Title: NCU03693, Oxidoreductase in Neurospora crassa

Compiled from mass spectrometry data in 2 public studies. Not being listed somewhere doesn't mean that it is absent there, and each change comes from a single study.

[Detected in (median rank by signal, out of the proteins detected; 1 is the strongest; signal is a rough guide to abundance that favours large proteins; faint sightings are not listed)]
- mycelium: #970 of 3600 (1 study)
- conidia: #1300 of 3600 (1 study)
- cultured cells: #2300 of 3600 (1 study)